**htpG, Chaperone protein HtpG in Rhizobium favelukesii [W6RTD8]**

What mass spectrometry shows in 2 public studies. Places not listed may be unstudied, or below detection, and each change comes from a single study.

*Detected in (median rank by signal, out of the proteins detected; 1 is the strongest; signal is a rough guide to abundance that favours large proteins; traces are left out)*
  cultured cells; rank 300 of 3300 (1 study)

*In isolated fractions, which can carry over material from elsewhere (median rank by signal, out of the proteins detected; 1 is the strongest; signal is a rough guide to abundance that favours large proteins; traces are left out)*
  cultured cells, membranes; rank 66 of 2800 (1 study)
  cultured cells, cytosol; rank 480 of 1800 (1 study)